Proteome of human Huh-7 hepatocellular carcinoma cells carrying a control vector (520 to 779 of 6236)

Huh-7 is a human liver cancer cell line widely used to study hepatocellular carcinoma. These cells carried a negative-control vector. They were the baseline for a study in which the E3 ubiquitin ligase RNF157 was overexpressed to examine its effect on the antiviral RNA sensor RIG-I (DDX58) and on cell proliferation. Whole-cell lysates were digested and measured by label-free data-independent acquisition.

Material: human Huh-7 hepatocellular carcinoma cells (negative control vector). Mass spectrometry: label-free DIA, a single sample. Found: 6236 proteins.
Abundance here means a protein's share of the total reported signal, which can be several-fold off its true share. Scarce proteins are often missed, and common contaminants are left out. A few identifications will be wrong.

rank	gene	protein	amount (%)
520	HUWE1	E3 ubiquitin-protein ligase HUWE1	0.04
521	PRMT1	Protein arginine N-methyltransferase 1	0.04
522	TUBB6	Tubulin beta-6 chain	0.04
523	ATP5MG	ATP synthase F(0) complex subunit g, mitochondrial	0.04
524	SCARB1	Scavenger receptor class B member 1	0.04
525	ZNF207	BUB3-interacting and GLEBS motif-containing protein ZNF207	0.04
526	ATIC	Bifunctional purine biosynthesis protein ATIC	0.039
527	CKB	Creatine kinase B-type	0.039
528	SEC61B	Protein transport protein Sec61 subunit beta	0.039
529	ACAT2	Acetyl-CoA acetyltransferase, cytosolic	0.039
530	NNT	NAD(P) transhydrogenase, mitochondrial	0.039
531	YWHAH	14-3-3 protein eta	0.039
532	HNRNPUL2	Heterogeneous nuclear ribonucleoprotein U-like protein 2	0.039
533	SRSF6	Serine/arginine-rich splicing factor 6	0.039
534	PGM1	Phosphoglucomutase-1	0.039
535	PARP1	Poly [ADP-ribose] polymerase 1	0.039
536	RNPEP	Aminopeptidase B	0.039
537	RPN2	Dolichyl-diphosphooligosaccharide--protein glycosyltransferase subunit 2	0.039
538	CYC1	Cytochrome c1, heme protein, mitochondrial	0.039
539	DEK	Protein DEK	0.039
540	EIF5B	Eukaryotic translation initiation factor 5B	0.039
541	SAFB	Scaffold attachment factor B1	0.039
542	GOT1	Aspartate aminotransferase, cytoplasmic	0.038
543	POR	NADPH--cytochrome P450 reductase	0.038
544	HDAC1	Histone deacetylase 1	0.038
545	RCC1	Regulator of chromosome condensation	0.038
546	RBX1	E3 ubiquitin-protein ligase RBX1	0.038
547	H2BC11/H2BC17/H2BC3/…	Histone H2B type 1-J	0.038
548	MANF	Mesencephalic astrocyte-derived neurotrophic factor	0.038
549	COPA	Coatomer subunit alpha	0.038
550	AK2	Adenylate kinase 2, mitochondrial	0.038
551	ARL8B	ADP-ribosylation factor-like protein 8B	0.038
552	ATP1B1	Sodium/potassium-transporting ATPase subunit beta-1	0.038
553	MISP	Mitotic interactor and substrate of PLK1	0.038
554	RAP1B	Ras-related protein Rap-1b	0.038
555	RPL35A	Large ribosomal subunit protein eL33	0.038
556	SERPINB6	Serpin B6	0.038
557	HNRNPAB	Heterogeneous nuclear ribonucleoprotein A/B	0.038
558	ALYREF	THO complex subunit 4	0.037
559	PFAS	Phosphoribosylformylglycinamidine synthase	0.037
560	CDC37	Hsp90 co-chaperone Cdc37	0.037
561	RPL7A	Large ribosomal subunit protein eL8	0.037
562	SEC61A1	Protein transport protein Sec61 subunit alpha isoform 1	0.037
563	LYPLA1	Acyl-protein thioesterase 1	0.037
564	LUC7L	Putative RNA-binding protein Luc7-like 1	0.037
565	CBR3	Carbonyl reductase [NADPH] 3	0.037
566	FKBP3	Peptidyl-prolyl cis-trans isomerase FKBP3	0.037
567	ECI1	Enoyl-CoA delta isomerase 1, mitochondrial	0.037
568	EIF3A	Eukaryotic translation initiation factor 3 subunit A	0.037
569	TFG	Protein TFG	0.037
570	AKR1C3	Aldo-keto reductase family 1 member C3	0.037
571	NOP56	Nucleolar protein 56	0.037
572	CAPN2	Calpain-2 catalytic subunit	0.037
573	CLTA	Clathrin light chain A	0.037
574	GMPS	GMP synthase [glutamine-hydrolyzing]	0.037
575	UQCRC1	Cytochrome b-c1 complex subunit 1, mitochondrial	0.037
576	EIF3H	Eukaryotic translation initiation factor 3 subunit H	0.036
577	PAIP1	Polyadenylate-binding protein-interacting protein 1	0.036
578	TES	Testin	0.036
579	NNMT	Nicotinamide N-methyltransferase	0.036
580	ELOC	Elongin-C	0.036
581	NSUN2	RNA cytosine C(5)-methyltransferase NSUN2	0.036
582	SNRPA1	U2 small nuclear ribonucleoprotein A'	0.036
583	SMS	Spermine synthase	0.036
584	CRIP1	Cysteine-rich protein 1	0.036
585	RBM14	RNA-binding protein 14	0.036
586	CYB5B	Cytochrome b5 type B	0.036
587	UPF1	Regulator of nonsense transcripts 1	0.036
588	IDH3A	Isocitrate dehydrogenase [NAD] subunit alpha, mitochondrial	0.036
589	OGDH	2-oxoglutarate dehydrogenase complex component E1	0.036
590	PDXK	Pyridoxal kinase	0.036
591	SF3B5	Splicing factor 3B subunit 5	0.036
592	H1-5	Histone H1.5	0.036
593	BCAP31	B-cell receptor-associated protein 31	0.036
594	PPP1CB	Serine/threonine-protein phosphatase PP1-beta catalytic subunit	0.036
595	UBE2M	NEDD8-conjugating enzyme Ubc12	0.035
596	PAPSS2	Bifunctional 3'-phosphoadenosine 5'-phosphosulfate synthase 2	0.035
597	SEC22B	Vesicle-trafficking protein SEC22b	0.035
598	SEPTIN9	Septin-9	0.035
599	CBX3	Chromobox protein homolog 3	0.035
600	ATP5F1C	ATP synthase F(1) complex subunit gamma, mitochondrial	0.035
601	VMA21	Vacuolar ATPase assembly integral membrane protein VMA21	0.035
602	CPSF7	Cleavage and polyadenylation specificity factor subunit 7	0.035
603	CAPG	Macrophage-capping protein	0.035
604	PSMC1	26S proteasome regulatory subunit 4	0.035
605	PSMA4	Proteasome subunit alpha type-4	0.035
606	COPB2	Coatomer subunit beta'	0.035
607	DLST	Dihydrolipoyllysine-residue succinyltransferase component of 2-oxoglutarate dehydrogenase complex, mitochondrial	0.035
608	TFAM	Transcription factor A, mitochondrial	0.035
609	NQO1	NAD(P)H dehydrogenase [quinone] 1	0.035
610	GLRX3	Glutaredoxin-3	0.034
611	UBA2	SUMO-activating enzyme subunit 2	0.034
612	DDTL/DDT	D-dopachrome decarboxylase-like protein	0.034
613	CAST	Calpastatin	0.034
614	RAB14	Ras-related protein Rab-14	0.034
615	RAB6A	Ras-related protein Rab-6A	0.034
616	LTA4H	Leukotriene A-4 hydrolase	0.034
617	G3BP2	Ras GTPase-activating protein-binding protein 2	0.034
618	MTFP1	Mitochondrial fission process protein 1	0.034
619	CAPNS1	Calpain small subunit 1	0.034
620	SARS1	Serine--tRNA ligase, cytoplasmic	0.034
621	GAR1	H/ACA ribonucleoprotein complex subunit 1	0.033
622	DNAJA1	DnaJ homolog subfamily A member 1	0.033
623	RAD23B	UV excision repair protein RAD23 homolog B	0.033
624	UGP2	UTP--glucose-1-phosphate uridylyltransferase	0.033
625	MLEC	Malectin	0.033
626	CHCHD3	MICOS complex subunit MIC19	0.033
627	MARS1	Methionine--tRNA ligase, cytoplasmic	0.033
628	CLNS1A	Methylosome subunit pICln	0.033
629	ETF1	Eukaryotic peptide chain release factor subunit 1	0.033
630	HPRT1	Hypoxanthine-guanine phosphoribosyltransferase	0.033
631	MYL6B	Myosin light chain 6B	0.033
632	PNP	Purine nucleoside phosphorylase	0.033
633	ARPC2	Actin-related protein 2/3 complex subunit 2	0.033
634	PSMB4	Proteasome subunit beta type-4	0.033
635	PSMD13	26S proteasome non-ATPase regulatory subunit 13	0.033
636	RHOG	Rho-related GTP-binding protein RhoG	0.033
637	MCM4	DNA replication licensing factor MCM4	0.033
638	VASP	Vasodilator-stimulated phosphoprotein	0.033
639	TMED10	Transmembrane emp24 domain-containing protein 10	0.033
640	NASP	Nuclear autoantigenic sperm protein	0.033
641	SLC16A3	Monocarboxylate transporter 4	0.033
642	ANXA4	Annexin A4	0.033
643	RPL39/RPL39P5	Large ribosomal subunit protein eL39	0.033
644	PSMD5	26S proteasome non-ATPase regulatory subunit 5	0.032
645	NME1	Nucleoside diphosphate kinase A	0.032
646	SEC13	Protein SEC13 homolog	0.032
647	NUP210	Nuclear pore membrane glycoprotein 210	0.032
648	TECR	Very-long-chain enoyl-CoA reductase	0.032
649	TGM2	Protein-glutamine gamma-glutamyltransferase 2	0.032
650	FARSA	Phenylalanine--tRNA ligase alpha subunit	0.032
651	OLA1	Obg-like ATPase 1	0.032
652	PCK2	Phosphoenolpyruvate carboxykinase [GTP], mitochondrial	0.032
653	SRM	Spermidine synthase	0.032
654	FABP5	Fatty acid-binding protein 5	0.032
655	ADH5	Alcohol dehydrogenase class-3	0.032
656	DAZAP1	DAZ-associated protein 1	0.032
657	DSTN	Destrin	0.032
658	UBQLN4	Ubiquilin-4	0.032
659	SNRNP200	U5 small nuclear ribonucleoprotein 200 kDa helicase	0.032
660	MTA2	Metastasis-associated protein MTA2	0.032
661	PSMC5	26S proteasome regulatory subunit 8	0.032
662	MAOB	Amine oxidase [flavin-containing] B	0.032
663	VPS29	Vacuolar protein sorting-associated protein 29	0.032
664	RUVBL1	RuvB-like 1	0.032
665	PODXL	Podocalyxin	0.032
666	SLC25A1	Tricarboxylate transport protein, mitochondrial	0.032
667	EIF2A	Eukaryotic translation initiation factor 2A	0.031
668	PSMB5	Proteasome subunit beta type-5	0.031
669	PSMC6	26S proteasome regulatory subunit 10B	0.031
670	PRDX2	Peroxiredoxin-2	0.031
671	HSDL2	Hydroxysteroid dehydrogenase-like protein 2	0.031
672	PDCD6IP	Programmed cell death 6-interacting protein	0.031
673	CIAPIN1	Anamorsin	0.031
674	SLC1A5	Neutral amino acid transporter B(0)	0.031
675	CTSD	Cathepsin D	0.031
676	ACOT9	Acyl-coenzyme A thioesterase 9, mitochondrial	0.031
677	ABCE1	ATP-binding cassette sub-family E member 1	0.031
678	SPTBN1	Spectrin beta chain, non-erythrocytic 1	0.031
679	EBNA1BP2	Probable rRNA-processing protein EBP2	0.031
680	GSPT1	Eukaryotic peptide chain release factor GTP-binding subunit ERF3A	0.031
681	PSMB1	Proteasome subunit beta type-1	0.031
682	ANPEP	Aminopeptidase N	0.031
683	CAPZA1	F-actin-capping protein subunit alpha-1	0.031
684	SERPINH1	Serpin H1	0.031
685	RPL8	Large ribosomal subunit protein uL2	0.031
686	SCRN1	Secernin-1	0.031
687	RAB5C	Ras-related protein Rab-5C	0.031
688	MAT2B	Methionine adenosyltransferase 2 subunit beta	0.031
689	PTGES	Prostaglandin E synthase	0.03
690	BRK1	Protein BRICK1	0.03
691	ACO2	Aconitate hydratase, mitochondrial	0.03
692	MYO1C	Unconventional myosin-Ic	0.03
693	MCM7	DNA replication licensing factor MCM7	0.03
694	ERGIC1	Endoplasmic reticulum-Golgi intermediate compartment protein 1	0.03
695	UQCRC2	Cytochrome b-c1 complex subunit 2, mitochondrial	0.03
696	NPEPPS	Puromycin-sensitive aminopeptidase	0.03
697	EIF3CL/EIF3C	Eukaryotic translation initiation factor 3 subunit C-like protein	0.03
698	DNAJA2	DnaJ homolog subfamily A member 2	0.03
699	UBXN1	UBX domain-containing protein 1	0.03
700	FARSB	Phenylalanine--tRNA ligase beta subunit	0.03
701	RHOA	Transforming protein RhoA	0.03
702	ARPC1B	Actin-related protein 2/3 complex subunit 1B	0.03
703	PFDN2	Prefoldin subunit 2	0.03
704	APMAP	Adipocyte plasma membrane-associated protein	0.03
705	RPL37A	Large ribosomal subunit protein eL43	0.03
706	CAD	Multifunctional protein CAD	0.03
707	CPT1A	Carnitine O-palmitoyltransferase 1, liver isoform	0.03
708	HDLBP	Vigilin	0.03
709	HARS1	Histidine--tRNA ligase, cytoplasmic	0.03
710	TMEM97	Sigma intracellular receptor 2	0.03
711	NANS	N-acetylneuraminate-9-phosphate synthase	0.03
712	ACAA2	3-ketoacyl-CoA thiolase, mitochondrial	0.03
713	EIF3G	Eukaryotic translation initiation factor 3 subunit G	0.03
714	LONP1	Lon protease homolog, mitochondrial	0.03
715	ACIN1	Apoptotic chromatin condensation inducer in the nucleus	0.03
716	TOMM20	Mitochondrial import receptor subunit TOM20 homolog	0.03
717	WDR77	Methylosome protein WDR77	0.03
718	PRPS2	Ribose-phosphate pyrophosphokinase 2	0.03
719	TRIM29	Tripartite motif-containing protein 29	0.03
720	GNAI2	Guanine nucleotide-binding protein G(i) subunit alpha-2	0.029
721	PNN	Pinin	0.029
722	TRIP13	Pachytene checkpoint protein 2 homolog	0.029
723	SFXN1	Sideroflexin-1	0.029
724	SMARCA5	SWI/SNF-related matrix-associated actin-dependent regulator of chromatin subfamily A member 5	0.029
725	OAT	Ornithine aminotransferase, mitochondrial	0.029
726	ZYX	Zyxin	0.029
727	MGST1	Microsomal glutathione S-transferase 1	0.029
728	CNPY2	Protein canopy homolog 2	0.029
729	SSRP1	FACT complex subunit SSRP1	0.029
730	ALDH3A2	Aldehyde dehydrogenase family 3 member A2	0.029
731	MCM5	DNA replication licensing factor MCM5	0.029
732	PFKM	ATP-dependent 6-phosphofructokinase, muscle type	0.029
733	HNRNPUL1	Heterogeneous nuclear ribonucleoprotein U-like protein 1	0.029
734	IL18	Interleukin-18	0.029
735	CTTN	Src substrate cortactin	0.029
736	PSMD3	26S proteasome non-ATPase regulatory subunit 3	0.029
737	PDHB	Pyruvate dehydrogenase E1 component subunit beta, mitochondrial	0.029
738	DECR1	2,4-dienoyl-CoA reductase [(3E)-enoyl-CoA-producing], mitochondrial	0.029
739	STOM	Stomatin	0.029
740	DDX1	ATP-dependent RNA helicase DDX1	0.029
741	LIMA1	LIM domain and actin-binding protein 1	0.029
742	NAA10	N-alpha-acetyltransferase 10	0.029
743	DLD	Dihydrolipoyl dehydrogenase, mitochondrial	0.029
744	GSS	Glutathione synthetase	0.029
745	UGGT1	UDP-glucose:glycoprotein glucosyltransferase 1	0.029
746	SAR1A	Small COPII coat GTPase SAR1A	0.029
747	NSFL1C	NSFL1 cofactor p47	0.029
748	SEC24C	Protein transport protein Sec24C	0.029
749	MAT2A	S-adenosylmethionine synthase isoform type-2	0.029
750	SCAMP3	Secretory carrier-associated membrane protein 3	0.029
751	HADHB	Trifunctional enzyme subunit beta, mitochondrial	0.029
752	NOLC1	Nucleolar and coiled-body phosphoprotein 1	0.028
753	STT3A	Dolichyl-diphosphooligosaccharide--protein glycosyltransferase subunit STT3A	0.028
754	SNRPF	Small nuclear ribonucleoprotein F	0.028
755	ERP44	Endoplasmic reticulum resident protein 44	0.028
756	H1-10	Histone H1.10	0.028
757	AIMP1	Aminoacyl tRNA synthase complex-interacting multifunctional protein 1	0.028
758	EFTUD2	116 kDa U5 small nuclear ribonucleoprotein component	0.028
759	SRRT	Serrate RNA effector molecule homolog	0.028
760	HTATIP2	Protein HTATIP2	0.028
761	PSMD1	26S proteasome non-ATPase regulatory subunit 1	0.028
762	RPS11	Small ribosomal subunit protein uS17	0.028
763	ANXA11	Annexin A11	0.028
764	PSME3	Proteasome activator complex subunit 3	0.028
765	ACP1	Low molecular weight phosphotyrosine protein phosphatase	0.028
766	SURF4	Surfeit locus protein 4	0.028
767	CNDP2	Cytosolic non-specific dipeptidase	0.028
768	RALY	RNA-binding protein Raly	0.028
769	SNRPA	U1 small nuclear ribonucleoprotein A	0.028
770	FHL2	Four and a half LIM domains protein 2	0.028
771	KRT19	Keratin, type I cytoskeletal 19	0.028
772	HCCS	Holocytochrome c-type synthase	0.028
773	EIF3F	Eukaryotic translation initiation factor 3 subunit F	0.028
774	EIF3K	Eukaryotic translation initiation factor 3 subunit K	0.028
775	PDCD10	Programmed cell death protein 10	0.028
776	PSMD9	26S proteasome non-ATPase regulatory subunit 9	0.028
777	CD44	CD44 antigen	0.028
778	ATP5PO	ATP synthase peripheral stalk subunit OSCP, mitochondrial	0.027
779	RSL1D1	Ribosomal L1 domain-containing protein 1	0.027